DG 18:0_20:2

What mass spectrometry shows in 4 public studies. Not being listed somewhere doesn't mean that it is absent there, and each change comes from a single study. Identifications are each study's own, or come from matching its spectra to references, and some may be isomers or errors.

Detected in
* 17CM98 cells (Canis lupus familiaris) — 1 study
* Abram cells (Canis lupus familiaris) — 1 study
* Angus cells (Canis lupus familiaris) — 1 study
* Bliley cells (Canis lupus familiaris) — 1 study
* C2 cells (Canis lupus familiaris) — 1 study
* CML10C2 cells (Canis lupus familiaris) — 1 study
* CML6M cells (Canis lupus familiaris) — 1 study
* CMT12 cells (Canis lupus familiaris) — 1 study
* CMT27 cells (Canis lupus familiaris) — 1 study
* CTAC cells (Canis lupus familiaris) — 1 study
* Cindy-HSA cells (Canis lupus familiaris) — 1 study
* D17 cells (Canis lupus familiaris) — 1 study
* DH82 cells (Canis lupus familiaris) — 1 study
* Den-HSA cells (Canis lupus familiaris) — 1 study
* Gracie cells (Canis lupus familiaris) — 1 study
* HMPOS cells (Canis lupus familiaris) — 1 study
* Jones cells (Canis lupus familiaris) — 1 study
* Kinsey cells (Canis lupus familiaris) — 1 study
* McKinley cells (Canis lupus familiaris) — 1 study
* Moresco cells (Canis lupus familiaris) — 1 study
* Nike cells (Canis lupus familiaris) — 1 study
* OS24 cells (Canis lupus familiaris) — 1 study
* OSA8 cells (Canis lupus familiaris) — 1 study
* PARKS cells (Canis lupus familiaris) — 1 study
* SB cells (Canis lupus familiaris) — 1 study
* STSA-1 cells (Canis lupus familiaris) — 1 study
* Tyler1 cells (Canis lupus familiaris) — 1 study
* Tyler2 cells (Canis lupus familiaris) — 1 study
* Yamane cells (Canis lupus familiaris) — 1 study
* whole body (Haemonchus contortus) — 1 study
* eye (Mus musculus) — 1 study
* testis (Mus musculus) — 1 study

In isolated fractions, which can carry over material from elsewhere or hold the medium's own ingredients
* SH-SY5Y cells, endolysosomes (Homo sapiens) — 1 study